Synaptoneurosome proteome of human post-mortem cervical spinal cord (rows 1–114 of 5518)

Synapse-enriched fractions (synaptoneurosomes) were prepared by filtration and low-speed centrifugation of homogenized post-mortem cervical spinal cord. The material comes from healthy donors, from ALS patients carrying the C9orf72 repeat expansion, and from sporadic ALS patients with TDP-43 pathology, pooled within each group and combined here. ALS is a fatal neurodegenerative disease of motoneurons, and synaptic dysfunction is thought to be a shared feature across its genetic forms.

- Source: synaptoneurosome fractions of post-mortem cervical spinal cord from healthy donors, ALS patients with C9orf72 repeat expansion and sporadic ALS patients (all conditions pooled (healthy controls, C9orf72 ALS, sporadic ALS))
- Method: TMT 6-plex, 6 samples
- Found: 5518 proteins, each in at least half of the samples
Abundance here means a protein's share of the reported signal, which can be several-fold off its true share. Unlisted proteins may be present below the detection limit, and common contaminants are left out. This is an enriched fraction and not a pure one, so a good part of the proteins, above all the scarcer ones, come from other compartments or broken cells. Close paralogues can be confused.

{"symbol": "MBP", "protein name": "Myelin basic protein", "abundance (ppm)": 100000, "annotated in": "myelin membrane and nucleus"}
{"symbol": "GFAP", "protein name": "Glial fibrillary acidic protein", "abundance (ppm)": 71000, "annotated in": "cytoplasm"}
{"symbol": "PLP1", "protein name": "Myelin proteolipid protein", "abundance (ppm)": 55000, "annotated in": "cell membrane and myelin membrane"}
{"symbol": "ACTB", "protein name": "Actin, cytoplasmic 1", "abundance (ppm)": 11000, "annotated in": "cytoplasm and cytoskeleton"}
{"symbol": "TUBA1A", "protein name": "Tubulin alpha-1A chain", "abundance (ppm)": 11000, "annotated in": "cytoplasm and cytoskeleton"}
{"symbol": "TUBB2B", "protein name": "Tubulin beta-2B chain", "abundance (ppm)": 10000, "annotated in": "cytoplasm and cytoskeleton"}
{"symbol": "ANXA2/ANXA2P2", "protein name": "Annexin A2", "abundance (ppm)": 9700, "annotated in": "secreted and extracellular space"}
{"symbol": "CNP", "protein name": "2',3'-cyclic-nucleotide 3'-phosphodiesterase", "abundance (ppm)": 9400, "annotated in": "membrane and melanosome"}
{"symbol": "GAPDH", "protein name": "Glyceraldehyde-3-phosphate dehydrogenase", "abundance (ppm)": 9300, "annotated in": "cytoplasm and cytosol"}
{"symbol": "SPTBN1", "protein name": "Spectrin beta chain, non-erythrocytic 1", "abundance (ppm)": 6300, "annotated in": "cytoplasm and cytoskeleton"}
{"symbol": "SPTAN1", "protein name": "Spectrin alpha chain, non-erythrocytic 1", "abundance (ppm)": 6200, "annotated in": "cytoplasm and cytoskeleton"}
{"symbol": "ATP1A2", "protein name": "Sodium/potassium-transporting ATPase subunit alpha-2", "abundance (ppm)": 5500, "annotated in": "membrane and cell membrane"}
{"symbol": "DYNC1H1", "protein name": "Cytoplasmic dynein 1 heavy chain 1", "abundance (ppm)": 5300, "annotated in": "cytoplasm and cytoskeleton"}
{"symbol": "CKB", "protein name": "Creatine kinase B-type", "abundance (ppm)": 5000, "annotated in": "cytoplasm and cytosol"}
{"symbol": "PLEC", "protein name": "Plectin", "abundance (ppm)": 4700, "annotated in": "cytoplasm and cytoskeleton"}
{"symbol": "MOG", "protein name": "Myelin-oligodendrocyte glycoprotein", "abundance (ppm)": 4600, "annotated in": "cell membrane"}
{"symbol": "NEFM", "protein name": "Neurofilament medium polypeptide", "abundance (ppm)": 3800, "annotated in": "cytoplasm and cytoskeleton"}
{"symbol": "NEFL", "protein name": "Neurofilament light polypeptide", "abundance (ppm)": 3600, "annotated in": "cell projection and axon"}
{"symbol": "DPYSL2", "protein name": "Dihydropyrimidinase-related protein 2", "abundance (ppm)": 3500, "annotated in": "cytoplasm and cytosol"}
{"symbol": "ENO1", "protein name": "Alpha-enolase", "abundance (ppm)": 3400, "annotated in": "cytoplasm and cell membrane"}
{"symbol": "AHNAK", "protein name": "Neuroblast differentiation-associated protein AHNAK", "abundance (ppm)": 3300, "annotated in": "nucleus"}
{"symbol": "ACTC1/ACTA2/ACTG2/…", "protein name": "Actin, alpha cardiac muscle 1", "abundance (ppm)": 3300, "annotated in": "cytoplasm and cytoskeleton"}
{"symbol": "ANXA6", "protein name": "Annexin A6", "abundance (ppm)": 3200, "annotated in": "cytoplasm and melanosome"}
{"symbol": "FLNC", "protein name": "Filamin-C", "abundance (ppm)": 3200, "annotated in": "cytoplasm and membrane"}
{"symbol": "ATP5F1A", "protein name": "ATP synthase F(1) complex subunit alpha, mitochondrial", "abundance (ppm)": 3200, "annotated in": "mitochondrion and cell membrane"}
{"symbol": "CRYAB", "protein name": "Alpha-crystallin B chain", "abundance (ppm)": 3100, "annotated in": "cytoplasm and nucleus"}
{"symbol": "PRDX1", "protein name": "Peroxiredoxin-1", "abundance (ppm)": 2900, "annotated in": "cytoplasm and melanosome"}
{"symbol": "ATP1A1", "protein name": "Sodium/potassium-transporting ATPase subunit alpha-1", "abundance (ppm)": 2900, "annotated in": "cell membrane and basolateral cell membrane"}
{"symbol": "GLUD1", "protein name": "Glutamate dehydrogenase 1, mitochondrial", "abundance (ppm)": 2900, "annotated in": "mitochondrion and endoplasmic reticulum"}
{"symbol": "CLTC", "protein name": "Clathrin heavy chain 1", "abundance (ppm)": 2800, "annotated in": "cytoplasmic vesicle membrane and membrane"}
{"symbol": "COX4I1", "protein name": "Cytochrome c oxidase subunit 4 isoform 1, mitochondrial", "abundance (ppm)": 2800, "annotated in": "mitochondrion"}
{"symbol": "NCAM1", "protein name": "Neural cell adhesion molecule 1", "abundance (ppm)": 2700, "annotated in": "cell membrane and secreted"}
{"symbol": "PKM", "protein name": "Pyruvate kinase PKM", "abundance (ppm)": 2600, "annotated in": "cytoplasm and nucleus"}
{"symbol": "LGALS1", "protein name": "Galectin-1", "abundance (ppm)": 2600, "annotated in": "secreted and extracellular space"}
{"symbol": "MAP1B", "protein name": "Microtubule-associated protein 1B", "abundance (ppm)": 2500, "annotated in": "cytoplasm and cytoskeleton"}
{"symbol": "CLDN11", "protein name": "Claudin-11", "abundance (ppm)": 2500, "annotated in": "cell junction and tight junction"}
{"symbol": "GSN", "protein name": "Gelsolin", "abundance (ppm)": 2500, "annotated in": "cytoplasm and cytoskeleton"}
{"symbol": "TUBB4B", "protein name": "Tubulin beta-4B chain", "abundance (ppm)": 2400, "annotated in": "cytoplasm and cytoskeleton"}
{"symbol": "ATP1A3", "protein name": "Sodium/potassium-transporting ATPase subunit alpha-3", "abundance (ppm)": 2300, "annotated in": "cell membrane"}
{"symbol": "HADHA", "protein name": "Trifunctional enzyme subunit alpha, mitochondrial", "abundance (ppm)": 2300, "annotated in": "mitochondrion"}
{"symbol": "ANXA5", "protein name": "Annexin A5", "abundance (ppm)": 2200, "annotated in": ""}
{"symbol": "PEBP1", "protein name": "Phosphatidylethanolamine-binding protein 1", "abundance (ppm)": 2200, "annotated in": "cytoplasm"}
{"symbol": "EEF1A1/EEF1A1P5", "protein name": "Elongation factor 1-alpha 1", "abundance (ppm)": 2100, "annotated in": "cytoplasm and nucleus"}
{"symbol": "ATP5F1B", "protein name": "ATP synthase F(1) complex subunit beta, mitochondrial", "abundance (ppm)": 2000, "annotated in": "mitochondrion"}
{"symbol": "MYH9", "protein name": "Myosin-9", "abundance (ppm)": 2000, "annotated in": "cytoplasm and cytoskeleton"}
{"symbol": "EPB41L2", "protein name": "Band 4.1-like protein 2", "abundance (ppm)": 1900, "annotated in": "cytoplasm and cytoskeleton"}
{"symbol": "CANX", "protein name": "Calnexin", "abundance (ppm)": 1900, "annotated in": "endoplasmic reticulum and mitochondrion"}
{"symbol": "GNAO1", "protein name": "Guanine nucleotide-binding protein G(o) subunit alpha", "abundance (ppm)": 1800, "annotated in": "cell membrane and membrane"}
{"symbol": "PGK1", "protein name": "Phosphoglycerate kinase 1", "abundance (ppm)": 1800, "annotated in": "cytoplasm and cytosol"}
{"symbol": "HSP90AB1", "protein name": "Heat shock protein HSP 90-beta", "abundance (ppm)": 1800, "annotated in": "cytoplasm and melanosome"}
{"symbol": "PYGM", "protein name": "Glycogen phosphorylase, muscle form", "abundance (ppm)": 1800, "annotated in": ""}
{"symbol": "HSPD1", "protein name": "60 kDa heat shock protein, mitochondrial", "abundance (ppm)": 1700, "annotated in": "mitochondrion"}
{"symbol": "SEPTIN7", "protein name": "Septin-7", "abundance (ppm)": 1700, "annotated in": "cytoplasm and chromosome"}
{"symbol": "NSF", "protein name": "Vesicle-fusing ATPase", "abundance (ppm)": 1700, "annotated in": "cytoplasm"}
{"symbol": "DPYSL3", "protein name": "Dihydropyrimidinase-related protein 3", "abundance (ppm)": 1700, "annotated in": "cytoplasm and cell projection"}
{"symbol": "TKT", "protein name": "Transketolase", "abundance (ppm)": 1600, "annotated in": ""}
{"symbol": "ANK2", "protein name": "Ankyrin-2", "abundance (ppm)": 1600, "annotated in": "cytoplasm and cytoskeleton"}
{"symbol": "DST", "protein name": "Dystonin", "abundance (ppm)": 1600, "annotated in": "cytoplasm and cytoskeleton"}
{"symbol": "PADI2", "protein name": "Protein-arginine deiminase type-2", "abundance (ppm)": 1600, "annotated in": "cytoplasm"}
{"symbol": "CD9", "protein name": "CD9 antigen", "abundance (ppm)": 1600, "annotated in": "cell membrane and membrane"}
{"symbol": "ACO2", "protein name": "Aconitate hydratase, mitochondrial", "abundance (ppm)": 1500, "annotated in": "mitochondrion"}
{"symbol": "ALDOC", "protein name": "Fructose-bisphosphate aldolase C", "abundance (ppm)": 1500, "annotated in": ""}
{"symbol": "VDAC2", "protein name": "Non-selective voltage-gated ion channel VDAC2", "abundance (ppm)": 1500, "annotated in": "mitochondrion and membrane"}
{"symbol": "LDHB", "protein name": "L-lactate dehydrogenase B chain", "abundance (ppm)": 1500, "annotated in": "cytoplasm and mitochondrion"}
{"symbol": "NME1", "protein name": "Nucleoside diphosphate kinase A", "abundance (ppm)": 1500, "annotated in": "cytoplasm and nucleus"}
{"symbol": "YWHAE", "protein name": "14-3-3 protein epsilon", "abundance (ppm)": 1500, "annotated in": "nucleus and cytoplasm"}
{"symbol": "SIRT2", "protein name": "NAD-dependent protein deacetylase sirtuin-2", "abundance (ppm)": 1400, "annotated in": "nucleus and cytoplasm"}
{"symbol": "GNB2", "protein name": "Guanine nucleotide-binding protein G(I)/G(S)/G(T) subunit beta-2", "abundance (ppm)": 1400, "annotated in": "cytoplasm and perinuclear region"}
{"symbol": "PMP2", "protein name": "Myelin P2 protein", "abundance (ppm)": 1400, "annotated in": "cytoplasm"}
{"symbol": "MAOB", "protein name": "Amine oxidase [flavin-containing] B", "abundance (ppm)": 1400, "annotated in": "mitochondrion"}
{"symbol": "ENPP6", "protein name": "Glycerophosphocholine cholinephosphodiesterase ENPP6", "abundance (ppm)": 1400, "annotated in": "cell membrane"}
{"symbol": "MYH10", "protein name": "Myosin-10", "abundance (ppm)": 1400, "annotated in": "cell projection and lamellipodium"}
{"symbol": "AKR1B1", "protein name": "Aldo-keto reductase family 1 member B1", "abundance (ppm)": 1400, "annotated in": "cytoplasm"}
{"symbol": "HSP90AA1", "protein name": "Heat shock protein HSP 90-alpha", "abundance (ppm)": 1400, "annotated in": "nucleus and cytoplasm"}
{"symbol": "STXBP1", "protein name": "Syntaxin-binding protein 1", "abundance (ppm)": 1400, "annotated in": "cytoplasm and cytosol"}
{"symbol": "NME2/NME2P1", "protein name": "Nucleoside diphosphate kinase B", "abundance (ppm)": 1300, "annotated in": "cytoplasm and cell projection"}
{"symbol": "CALR", "protein name": "Calreticulin", "abundance (ppm)": 1300, "annotated in": "endoplasmic reticulum and cytoplasm"}
{"symbol": "MYO1D", "protein name": "Unconventional myosin-Id", "abundance (ppm)": 1300, "annotated in": "cytoplasm and perikaryon"}
{"symbol": "VIM", "protein name": "Vimentin", "abundance (ppm)": 1300, "annotated in": "cytoplasm and cytoskeleton"}
{"symbol": "HK1", "protein name": "Hexokinase-1", "abundance (ppm)": 1300, "annotated in": "mitochondrion and cytoplasm"}
{"symbol": "PARK7", "protein name": "Parkinson disease protein 7", "abundance (ppm)": 1200, "annotated in": "cell membrane and cytoplasm"}
{"symbol": "STX1B", "protein name": "Syntaxin-1B", "abundance (ppm)": 1200, "annotated in": "membrane and nucleus"}
{"symbol": "MAP1A", "protein name": "Microtubule-associated protein 1A", "abundance (ppm)": 1200, "annotated in": "cytoplasm and cytoskeleton"}
{"symbol": "HSPA2", "protein name": "Heat shock-related 70 kDa protein 2", "abundance (ppm)": 1200, "annotated in": "cytoplasm and cytoskeleton"}
{"symbol": "ALDH1A1", "protein name": "Aldehyde dehydrogenase 1A1", "abundance (ppm)": 1200, "annotated in": "cytoplasm and cytosol"}
{"symbol": "CD44", "protein name": "CD44 antigen", "abundance (ppm)": 1200, "annotated in": "cell membrane and cell projection"}
{"symbol": "FLNA", "protein name": "Filamin-A", "abundance (ppm)": 1200, "annotated in": "cytoplasm and cell cortex"}
{"symbol": "HSPA1B/HSPA1A", "protein name": "Heat shock 70 kDa protein 1B", "abundance (ppm)": 1100, "annotated in": "cytoplasm and cytoskeleton"}
{"symbol": "PRDX6", "protein name": "Peroxiredoxin-6", "abundance (ppm)": 1100, "annotated in": "cytoplasm and lysosome"}
{"symbol": "ACTN4", "protein name": "Alpha-actinin-4", "abundance (ppm)": 1100, "annotated in": "nucleus and cytoplasm"}
{"symbol": "PRDX2", "protein name": "Peroxiredoxin-2", "abundance (ppm)": 1100, "annotated in": "cytoplasm"}
{"symbol": "ALDOA", "protein name": "Fructose-bisphosphate aldolase A", "abundance (ppm)": 1100, "annotated in": "cytoplasm and myofibril"}
{"symbol": "FLNB", "protein name": "Filamin-B", "abundance (ppm)": 1100, "annotated in": "cytoplasm and cell cortex"}
{"symbol": "MSN", "protein name": "Moesin", "abundance (ppm)": 1100, "annotated in": "cell membrane and cytoplasm"}
{"symbol": "CBR1", "protein name": "Carbonyl reductase [NADPH] 1", "abundance (ppm)": 1100, "annotated in": "cytoplasm"}
{"symbol": "HSPA8", "protein name": "Heat shock cognate 71 kDa protein", "abundance (ppm)": 1100, "annotated in": "cytoplasm and melanosome"}
{"symbol": "CNTN1", "protein name": "Contactin-1", "abundance (ppm)": 1100, "annotated in": "cell membrane"}
{"symbol": "UCHL1", "protein name": "Ubiquitin carboxyl-terminal hydrolase isozyme L1", "abundance (ppm)": 1100, "annotated in": "cytoplasm and endoplasmic reticulum"}
{"symbol": "ATP2B4", "protein name": "Plasma membrane calcium-transporting ATPase 4", "abundance (ppm)": 1000, "annotated in": "cell membrane and cell projection"}
{"symbol": "PRPH", "protein name": "Peripherin", "abundance (ppm)": 1000, "annotated in": "cytoplasm and cytoskeleton"}
{"symbol": "NEFH", "protein name": "Neurofilament heavy polypeptide", "abundance (ppm)": 1000, "annotated in": "cytoplasm and cytoskeleton"}
{"symbol": "BASP1", "protein name": "Brain acid soluble protein 1", "abundance (ppm)": 1000, "annotated in": "cell membrane and cell projection"}
{"symbol": "INA", "protein name": "Alpha-internexin", "abundance (ppm)": 1000, "annotated in": ""}
{"symbol": "HEPACAM", "protein name": "Hepatic and glial cell adhesion molecule", "abundance (ppm)": 1000, "annotated in": "cytoplasm and cell membrane"}
{"symbol": "IMMT", "protein name": "MICOS complex subunit MIC60", "abundance (ppm)": 1000, "annotated in": "mitochondrion"}
{"symbol": "GDI2", "protein name": "Rab GDP dissociation inhibitor beta", "abundance (ppm)": 1000, "annotated in": "cytoplasm and membrane"}
{"symbol": "NPEPPS", "protein name": "Puromycin-sensitive aminopeptidase", "abundance (ppm)": 1000, "annotated in": "cytoplasm and cytosol"}
{"symbol": "FASN", "protein name": "Fatty acid synthase", "abundance (ppm)": 1000, "annotated in": "cytoplasm and melanosome"}
{"symbol": "GPI", "protein name": "Glucose-6-phosphate isomerase", "abundance (ppm)": 1000, "annotated in": "cytoplasm and secreted"}
{"symbol": "PPIA", "protein name": "Peptidyl-prolyl cis-trans isomerase A", "abundance (ppm)": 1000, "annotated in": "cytoplasm and secreted"}
{"symbol": "CAP1", "protein name": "Adenylyl cyclase-associated protein 1", "abundance (ppm)": 1000, "annotated in": "cell membrane"}
{"symbol": "HSPA9", "protein name": "Stress-70 protein, mitochondrial", "abundance (ppm)": 1000, "annotated in": "mitochondrion and nucleus"}
{"symbol": "FMNL2", "protein name": "Formin-like protein 2", "abundance (ppm)": 990, "annotated in": "cytoplasm"}
{"symbol": "SLC25A5", "protein name": "ADP/ATP translocase 2", "abundance (ppm)": 990, "annotated in": "mitochondrion and membrane"}

Myelin proteins (MBP, PLP1, MOG, CNP, CLDN11) and the astrocyte marker GFAP lead the list, which fits a tissue rich in white matter and shows that this synaptoneurosome preparation is a crude enrichment rather than pure synapses. Neurofilament subunits NEFM and NEFL, along with Na+/K+-ATPase and spectrins, are also prominent. The six measurements are two technical repeats of three pooled samples, each pool combining ten donors, so they do not represent separate individuals.